RGI1 Respiratory growth induced protein 1, Saccharomyces cerevisiae

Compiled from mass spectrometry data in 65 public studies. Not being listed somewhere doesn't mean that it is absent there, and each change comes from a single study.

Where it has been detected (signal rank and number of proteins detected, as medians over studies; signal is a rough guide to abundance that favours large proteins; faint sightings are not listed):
- colonies — #250 of 2500 (1 study)
- meiotic cells — #470 of 2600 (1 study)
- cultured cells — #1000 of 3100 (54 studies, middle half 550 to 1500)

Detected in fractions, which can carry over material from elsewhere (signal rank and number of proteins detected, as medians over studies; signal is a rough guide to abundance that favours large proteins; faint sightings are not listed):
- cultured cells, insoluble fraction — #950 of 3300 (1 study)

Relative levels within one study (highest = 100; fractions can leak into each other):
- fractions of cultured cells: 100 kDa filter retentate 100, 30 kDa filter retentate 39, 50 kDa filter retentate 28

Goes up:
- wild-type Saccharomyces cerevisiae cells grown in SCD medium | tunicamycin (4 h) vs untreated, in rpn4 deletion cells | 4.3× (n=4)
- soluble fraction of Saccharomyces cerevisiae cultures | 37 °C for 30 min vs 25 °C | 4.1× (n=6)
- soluble fraction of Saccharomyces cerevisiae cultures | 42 °C for 30 min vs 25 °C | 4.8× (n=6)
- soluble fraction of Saccharomyces cerevisiae cultures | 37 °C for 30 min then recovery at 25 °C vs 25 °C | 3× (n=3)
- soluble fraction of Saccharomyces cerevisiae cultures | 42 °C for 30 min then recovery at 25 °C vs 25 °C | 4× (n=3)
- Saccharomyces cerevisiae cells | 42 °C for 60 min vs 25 °C, wild type | 72× (n=3)
- Saccharomyces cerevisiae cells | 37 °C for 60 min vs 25 °C, wild type | quantified only in WT pellet 37C (n=3)
- Saccharomyces cerevisiae anchor-away strain cells | 42 °C for 30 min vs 25 °C, control strain | 7× (n=3)
- Saccharomyces cerevisiae BY4741 cells | 2 h glycerol at 37°C vs glucose, wild type | 12× (n=4)
- clarified lysate of Saccharomyces cerevisiae BY4742 cells from log-phase culture | desiccated and rehydrated soluble fraction vs total lysate | 1.7× (n=3)
- Saccharomyces cerevisiae cells | ethanol vs glucose as carbon source, wild type | 63× (n=4)
- whole cells of Saccharomyces cerevisiae strain BY4741 | oleate vs glucose as carbon source | 3.7× (n=4)
- haploid Saccharomyces cerevisiae cells grown in SCD medium | glucose starvation in SC medium for 20 h vs exponential growth in glucose medium | 4× (n=4)
- haploid Saccharomyces cerevisiae cells grown in SCD medium | prior heat shock vs no heat shock, 1 h glucose starvation | 6.3× (n=4)
- haploid Saccharomyces cerevisiae cells grown in SCD medium | prior heat shock vs no heat shock, 1 h glucose starvation with antimycin A | 8.5× (n=4)
- haploid Saccharomyces cerevisiae cells grown in SCD medium | prior heat shock vs no heat shock, 20 h glucose starvation with antimycin A | 7.2× (n=4)
- mitochondria isolated from Saccharomyces cerevisiae YPH499 cells | 37 °C vs 23 °C in wild type | 1.9× (n=4)

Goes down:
- Saccharomyces cerevisiae yeast cells in beer fermentation | 24 h vs start of fermentation | 5× (n=2)
- whole-cell extract of alpha-factor G1-arrested Saccharomyces cerevisiae cells | Zeocin vs untreated, in arp8 deletion cells | 1.6× (n=3)
- Saccharomyces cerevisiae cells | Hsf1 depletion with Msn2/Msn4 deletion vs wild type, at 37 °C for 60 min | quantified only in WT pellet 37C (n=3)
- Saccharomyces cerevisiae cells | Hsf1 depletion with Msn2/Msn4 deletion vs wild type, at 42 °C for 60 min | quantified only in WT pellet 42C (n=3)
- Saccharomyces cerevisiae anchor-away strain cells | Hsf1 depletion with Msn2/Msn4 deletion vs control strain, at 37 °C for 30 min | quantified only in Control 37C (n=3)
- Saccharomyces cerevisiae anchor-away strain cells | Hsf1 depletion with Msn2/Msn4 deletion vs control strain, at 42 °C for 30 min | quantified only in Control 42C (n=3)
- Saccharomyces cerevisiae cells | 2 h recovery vs YPE growth, wild type | 2× (n=3)
- Saccharomyces cerevisiae cells grown on synthetic minimal glucose medium for 24 h | PMR1 deletion vs wild type | 1.3× (n=3)
- Saccharomyces cerevisiae W303-derived yeast cells | pho81 deletion vs wild type, both under phosphate starvation | 1.6× (n=3)
- Saccharomyces cerevisiae W303-derived yeast cells | atg13 pho81 double deletion vs wild type, both under phosphate starvation | 1.6× (n=3)
- Saccharomyces cerevisiae cells | gid4 deletion vs wild type, both on glucose | 6× (n=4)
- Saccharomyces cerevisiae cells | gid9 deletion vs wild type, both on glucose | 6.4× (n=4)
- haploid Saccharomyces cerevisiae cells grown in SCD medium | antimycin A vs no antimycin A, 20 h glucose starvation | 4.7× (n=4)

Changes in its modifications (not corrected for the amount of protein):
- S75 phosphorylation (P40043): Saccharomyces cerevisiae wild-type cells grown in synthetic dextrose complete medium | nitrogen starvation vs exponential growth, wild type | 2.5× higher (n=6)
- T16 phosphorylation (P40043): Saccharomyces cerevisiae cells grown in SD medium | 8 days of starvation vs exponential growth, both untreated | quantified only in day 8 untreated (n=3)
- T16 phosphorylation (P40043): Saccharomyces cerevisiae wild-type cells grown in synthetic dextrose complete medium | nitrogen starvation vs exponential growth, wild type | 2.3× higher (n=6)